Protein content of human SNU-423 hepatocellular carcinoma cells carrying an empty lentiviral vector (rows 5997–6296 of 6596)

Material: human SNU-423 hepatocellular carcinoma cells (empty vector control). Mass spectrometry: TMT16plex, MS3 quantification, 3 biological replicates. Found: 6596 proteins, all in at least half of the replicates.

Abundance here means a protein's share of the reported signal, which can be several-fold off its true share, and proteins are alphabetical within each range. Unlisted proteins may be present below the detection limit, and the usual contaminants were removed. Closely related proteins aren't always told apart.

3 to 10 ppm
Protein ABHD13 (ABHD13); Tyrosine-protein kinase ABL1 (ABL1); A-kinase anchor protein 10, mitochondrial (AKAP10); Activating molecule in BECN1-regulated autophagy protein 1 (AMBRA1); S-adenosylmethionine decarboxylase proenzyme (AMD1); Ankyrin repeat domain-containing protein 27 (ANKRD27); AP-3 complex subunit sigma-2 (AP3S2); AP-4 complex subunit epsilon-1 (AP4E1); ADP-ribosylation factor-related protein 1 (ARFRP1).
Rho guanine nucleotide exchange factor 11 (ARHGEF11); Autophagy-related protein 2 homolog A (ATG2A); ATP synthase F(0) complex subunit f, mitochondrial (ATP5MF); Ataxin-7 (ATXN7); BRCA1-associated RING domain protein 1 (BARD1); RecQ-like DNA helicase BLM (BLM); BCL2/adenovirus E1B 19 kDa protein-interacting protein 2 (BNIP2); Breast cancer metastasis-suppressor 1 (BRMS1); Breast cancer metastasis-suppressor 1-like protein (BRMS1L).
UPF0729 protein C18orf32 (C18orf32); Uncharacterized protein C2orf72 (C2orf72); UPF0538 protein C2orf76 (C2orf76); Carbonic anhydrase 2 (CA2); Calcineurin-binding protein cabin-1 (CABIN1); Calcium/calmodulin-dependent protein kinase type II subunit gamma (CAMK2G); Coiled-coil domain-containing protein 186 (CCDC186); Centrosomal protein of 192 kDa (CEP192); Claudin domain-containing protein 1 (CLDND1).
Battenin (CLN3); Collagen alpha-2(V) chain (COL5A2); Coronin-2A (CORO2A); Ceruloplasmin (CP); Pre-mRNA-splicing factor CWC25 homolog (CWC25); Dynamin-1 (DNM1); DNA (cytosine-5)-methyltransferase 3B (DNMT3B); 2-(3-amino-3-carboxypropyl)histidine synthase subunit 2 (DPH2); Probable C-mannosyltransferase DPY19L4 (DPY19L4).
Denticleless protein homolog (DTL); Cytoplasmic dynein 2 heavy chain 1 (DYNC2H1); Transcription factor E2F4 (E2F4); EH domain-containing protein 3 (EHD3); ETS domain-containing protein Elk-1 (ELK1); Elongator complex protein 6 (ELP6); BRCA2-interacting transcriptional repressor EMSY (EMSY); Mammalian ependymin-related protein 1 (EPDR1); DNA excision repair protein ERCC-1 (ERCC1).
Ethanolamine kinase 1 (ETNK1); ETS translocation variant 3 (ETV3); Exostosin-1 (EXT1); Protein FAM177A1 (FAM177A1); Protein FAM83H (FAM83H); FAST kinase domain-containing protein 1, mitochondrial (FASTKD1); F-box only protein 28 (FBXO28); Polyphosphoinositide phosphatase (FIG4); FLYWCH-type zinc finger-containing protein 1 (FLYWCH1).
FERM domain-containing protein 5 (FRMD5); UAP56-interacting factor (FYTTD1); Ganglioside-induced differentiation-associated protein 1 (GDAP1); Glucocorticoid-induced transcript 1 protein (GLCCI1); GMP reductase 1 (GMPR); Growth factor receptor-bound protein 7 (GRB7); Transcription initiation factor IIA subunit 1 (GTF2A1); Protein HIRA (HIRA); Insulin-like growth factor 1 receptor (IGF1R).
BTB/POZ domain-containing protein KCTD9 (KCTD9); EKC/KEOPS complex subunit LAGE3 (LAGE3); LIM domain kinase 1 (LIMK1); Protein lin-54 homolog (LIN54); Low-density lipoprotein receptor-related protein 6 (LRP6); Mitogen-activated protein kinase kinase kinase 4 (MAP3K4); MBT domain-containing protein 1 (MBTD1); N(6)-adenosine-methyltransferase non-catalytic subunit METTL14 (METTL14); Histidine protein methyltransferase 1 homolog (METTL18).
Ubiquitin carboxyl-terminal hydrolase MINDY-3 (MINDY3); MLX-interacting protein (MLXIP); Molybdenum cofactor biosynthesis protein 1 (MOCS1); Mpv17-like protein 2 (MPV17L2); Myelin protein zero-like protein 2 (MPZL2); NGFI-A-binding protein 2 (NAB2); Neurofilament medium polypeptide (NEFM); Neuralized-like protein 4 (NEURL4); Nuclear factor interleukin-3-regulated protein (NFIL3).
Olfactomedin-like protein 2A (OLFML2A); ORM1-like protein 1 (ORMDL1); PABIR family member 2 (PABIR2); Palmdelphin (PALMD); Pre-B-cell leukemia transcription factor 2 (PBX2); Programmed cell death protein 2-like (PDCD2L); [Pyruvate dehydrogenase (acetyl-transferring)] kinase isozyme 2, mitochondrial (PDK2); [Pyruvate dehydrogenase [acetyl-transferring]]-phosphatase 2, mitochondrial (PDP2); Pyroglutamyl-peptidase 1 (PGPEP1).
Phosphatase and actin regulator 2 (PHACTR2); Pleckstrin homology domain-containing family O member 1 (PLEKHO1); Plexin-B1 (PLXNB1); Serine/threonine-protein phosphatase 2A catalytic subunit beta isoform (PPP2CB); Proline and serine-rich protein 2 (PROSER2); Presenilin-1 (PSEN1); Ras-related protein Rab-17 (RAB17); E3 ubiquitin-protein ligase rififylin (RFFL); E3 ubiquitin-protein ligase RNF126 (RNF126).
E3 ubiquitin-protein ligase RNF149 (RNF149); Ribonucleoside-diphosphate reductase subunit M2 B (RRM2B); Radical S-adenosyl methionine domain-containing protein 1, mitochondrial (RSAD1); Protein Smaug homolog 2 (SAMD4B); Histone deacetylase complex subunit SAP30 (SAP30); S phase cyclin A-associated protein in the endoplasmic reticulum (SCAPER); Septin-5 (SEPTIN5); NAD-dependent protein deacetylase sirtuin-3, mitochondrial (SIRT3); Urea transporter 1 (SLC14A1).
Solute carrier family 25 member 32 (SLC25A32); Zinc transporter 6 (SLC30A6); Nucleotide sugar transporter SLC35D2 (SLC35D2); SWI/SNF-related matrix-associated actin-dependent regulator of chromatin subfamily A containing DEAD/H box 1 (SMARCAD1); Alpha-1-syntrophin (SNTA1); Transcription factor Sp4 (SP4); Syntaxin-2 (STX2); Sulfotransferase 2A1 (SULT2A1); Transcription elongation factor SPT4 (SUPT4H1).
Nesprin-3 (SYNE3); Threonine--tRNA ligase 2, cytoplasmic (TARS3); TBC1 domain family member 1 (TBC1D1); TBC1 domain family member 20 (TBC1D20); Tubulin-specific chaperone cofactor E-like protein (TBCEL); Transcription elongation factor A protein-like 1 (TCEAL1); Tudor domain-containing protein 3 (TDRD3); Protein-glutamine gamma-glutamyltransferase 4 (TGM4); Mitochondrial import inner membrane translocase subunit Tim21 (TIMM21).
Thymidine kinase 2, mitochondrial (TK2); Delta(14)-sterol reductase TM7SF2 (TM7SF2); Transmembrane protein 200A (TMEM200A); Transmembrane protein 59 (TMEM59); Mechanosensitive cation channel TMEM63A (TMEM63A); E3 ubiquitin-protein ligase TRIM71 (TRIM71); tRNA-splicing endonuclease subunit Sen34 (TSEN34); Tsukushi (TSKU); Tetratricopeptide repeat protein 28 (TTC28).
Tetratricopeptide repeat protein 39C (TTC39C); Tubulin beta-1 chain (TUBB1); Ubiquitin-conjugating enzyme E2 D1 (UBE2D1); Ubiquitin-conjugating enzyme E2 D2 (UBE2D2); UDP-glucuronosyltransferase 2B4 (UGT2B4); Serine/threonine-protein kinase ULK1 (ULK1); Ubiquitin carboxyl-terminal hydrolase 1 (USP1); Ubiquitin carboxyl-terminal hydrolase 22 (USP22); WD repeat and coiled-coil-containing protein (WDCP).
Bifunctional 3'-5' exonuclease/ATP-dependent helicase WRN (WRN); YY1-associated factor 2 (YAF2); Zinc finger and BTB domain-containing protein 10 (ZBTB10); Zinc finger and BTB domain-containing protein 21 (ZBTB21); rRNA N(6)-adenosine-methyltransferase ZCCHC4 (ZCCHC4); Zinc finger C3H1 domain-containing protein (ZFC3H1); Zinc finger protein with KRAB and SCAN domains 1 (ZKSCAN1); Zinc finger protein with KRAB and SCAN domains 4 (ZKSCAN4); Zinc finger protein 121 (ZNF121).
Zinc finger protein 414 (ZNF414); Zinc finger protein 592 (ZNF592).

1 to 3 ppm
Beta-actin-like protein 2 (ACTBL2); Cytosolic carboxypeptidase 1 (AGTPBP1); Androgen-induced gene 1 protein (AIG1); Ankyrin repeat domain-containing protein 1 (ANKRD1); Ankyrin repeat domain-containing protein 49 (ANKRD49); Rho GTPase-activating protein 45 (ARHGAP45); AT-rich interactive domain-containing protein 4A (ARID4A); Cyclic AMP-dependent transcription factor ATF-7 (ATF7).
Cysteine protease ATG4A (ATG4A); Plasma membrane calcium-transporting ATPase 2 (ATP2B2); ATR-interacting protein (ATRIP); Ataxin-1-like (ATXN1L); Zinc-alpha-2-glycoprotein (AZGP1); Protein bicaudal D homolog 1 (BICD1); Bromodomain and PHD finger-containing protein 3 (BRPF3); Bombesin receptor-activated protein C6orf89 (C6orf89).
Caspase recruitment domain-containing protein 16 (CARD16); Cyclin-dependent kinase inhibitor 1C (CDKN1C); Cilia- and flagella-associated protein 97 (CFAP97); H(+)/Cl(-) exchange transporter 5 (CLCN5); NADPH-dependent 3-demethoxyubiquinone 3-hydroxylase, mitochondrial (COQ7); Carboxypeptidase Q (CPQ); Protein cereblon (CRBN); Cytoplasmic tRNA 2-thiolation protein 1 (CTU1).
Homeobox protein cut-like 2 (CUX2); Dystrophin (DMD); Dedicator of cytokinesis protein 8 (DOCK8); Diphthine--ammonia ligase (DPH6); ER membrane protein complex subunit 6 (EMC6); Ephrin type-A receptor 1 (EPHA1); Ephrin type-A receptor 4 (EPHA4); Glutamate-rich protein 1 (ERICH1).
Fanconi anemia group A protein (FANCA); F-box only protein 11 (FBXO11); IgG receptor FcRn large subunit p51 (FCGRT); Protein fem-1 homolog B (FEM1B); FYVE, RhoGEF and PH domain-containing protein 6 (FGD6); FHF complex subunit HOOK-interacting protein 1B (FHIP1B); Forkhead box protein O1 (FOXO1); Gametogenetin-binding protein 2 (GGNBP2).
Glucocorticoid modulatory element-binding protein 1 (GMEB1); Histone H2B type 3-B (H2BC26); Host cell factor 2 (HCFC2); Protein HEXIM2 (HEXIM2); Homer protein homolog 1 (HOMER1); 4-hydroxyphenylpyruvate dioxygenase (HPD); Insulin-like growth factor-binding protein 4 (IGFBP4); Inositol polyphosphate 1-phosphatase (INPP1).
Inositol-tetrakisphosphate 1-kinase (ITPK1); E3 ubiquitin-protein ligase Jade-2 (JADE2); Kelch repeat and BTB domain-containing protein 4 (KBTBD4); Voltage-gated potassium channel subunit beta-2 (KCNAB2); Lysine-specific demethylase 2B (KDM2B); Kelch-like protein 9 (KLHL9); Legumain (LGMN); LIM domain-containing protein 2 (LIMD2).
LIM domain kinase 2 (LIMK2); Serine/threonine-protein kinase LMTK2 (LMTK2); Low-density lipoprotein receptor-related protein 5 (LRP5); Leucine zipper putative tumor suppressor 2 (LZTS2); Mediator of RNA polymerase II transcription subunit 10 (MED10); Mediator of RNA polymerase II transcription subunit 21 (MED21); Mediator of RNA polymerase II transcription subunit 27 (MED27); Mitochondrial dynamics protein MIEF1 (MIEF1).
Vacuolar fusion protein MON1 homolog B (MON1B); Methylsterol monooxygenase 1 (MSMO1); Phosphatidylinositol-3,5-bisphosphate 3-phosphatase MTMR3 (MTMR3); Unconventional myosin-Vb (MYO5B); Neuron navigator 1 (NAV1); Neurocalcin-delta (NCALD); NADH dehydrogenase (ubiquinone) complex I, assembly factor 6 (NDUFAF6); Nischarin (NISCH).
Origin recognition complex subunit 1 (ORC1); P2X purinoceptor 4 (P2RX4); cGMP-inhibited 3',5'-cyclic phosphodiesterase 3B (PDE3B); Phosphatidylinositol 3-kinase regulatory subunit alpha (PIK3R1); Apoptosis-stimulating of p53 protein 1 (PPP1R13B); Protein arginine N-methyltransferase 6 (PRMT6); Vitamin K-dependent protein S (PROS1); Prostaglandin reductase 3 (PTGR3).
tRNA pseudouridine synthase-like 1 (PUSL1); E3 ubiquitin-protein ligase RAD18 (RAD18); RalA-binding protein 1 (RALBP1); Receptor expression-enhancing protein 4 (REEP4); RELT-like protein 1 (RELL1); Ral guanine nucleotide dissociation stimulator-like 2 (RGL2); RANBP2-like and GRIP domain-containing protein 1 (RGPD1); E3 ubiquitin-protein ligase NRDP1 (RNF41).
E3 ubiquitin-protein ligase RNF5 (RNF5); Ribosomal protein uL24-like (RPL26L1); Reticulon-4 receptor-like 2 (RTN4RL2); Sterile alpha motif domain-containing protein 9 (SAMD9); Suppressor APC domain-containing protein 2 (SAPCD2); Protein transport protein Sec61 subunit alpha isoform 2 (SEC61A2); Selenoprotein N (SELENON); Sentrin-specific protease 2 (SENP2).
SH3 domain-binding protein 1 (SH3BP1); Solute carrier family 12 member 6 (SLC12A6); MFS-type transporter SLC18B1 (SLC18B1); Solute carrier family 25 member 33 (SLC25A33); Sulfate transporter (SLC26A2); UDP-sugar transporter protein SLC35A5 (SLC35A5); Zinc transporter ZIP11 (SLC39A11); Proton-coupled folate transporter (SLC46A1).
Gamma-synuclein (SNCG); Spindlin interactor and repressor of chromatin-binding protein (SPINDOC); Sterol regulatory element-binding protein 2 (SREBF2); Calcium-responsive transactivator (SS18L1); 3'-5' RNA nuclease TATDN2 (TATDN2); TBC domain-containing protein kinase-like protein (TBCK); F-box-like/WD repeat-containing protein TBL1X (TBL1X); Transcriptional enhancer factor TEF-1 (TEAD1).
Transforming growth factor-beta receptor-associated protein 1 (TGFBRAP1); TIR domain-containing adapter molecule 1 (TICAM1); Transducin-like enhancer protein 4 (TLE4); Trimethyllysine dioxygenase, mitochondrial (TMLHE); Tropomodulin-1 (TMOD1); Transmembrane and ubiquitin-like domain-containing protein 2 (TMUB2); Tumor necrosis factor alpha-induced protein 8 (TNFAIP8); Tensin-2 (TNS2).
Tumor protein p63-regulated gene 1-like protein (TPRG1L); Trafficking protein particle complex subunit 2-like protein (TRAPPC2L); Trafficking protein particle complex subunit 6B (TRAPPC6B); Three-prime repair exonuclease 1 (TREX1); tRNA-splicing endonuclease subunit Sen15 (TSEN15); Tubulin alpha-3E chain (TUBA3E); Gamma-tubulin complex component 5 (TUBGCP5); Twinkle mtDNA helicase (TWNK).
Regulator of nonsense transcripts 3A (UPF3A); Ubiquitin carboxyl-terminal hydrolase 9Y (USP9Y); Vacuolar protein sorting-associated protein 37C (VPS37C); Integrator complex assembly factor WDR73 (WDR73); Zinc finger and BTB domain-containing protein 43 (ZBTB43); Zinc finger homeobox protein 4 (ZFHX4); Zinc finger protein with KRAB and SCAN domains 8 (ZKSCAN8); Zinc finger protein 250 (ZNF250).
Zinc finger protein 275 (ZNF275); Zinc finger protein 511 (ZNF511); Zinc finger protein 574 (ZNF574); Zinc finger protein 580 (ZNF580); Zinc finger protein 703 (ZNF703); Zinc finger protein 93 (ZNF93); E3 ubiquitin-protein ligase ZNRF2 (ZNRF2); Zinc finger and SCAN domain-containing protein 21 (ZSCAN21).
Zinc finger and SCAN domain-containing protein 25 (ZSCAN25).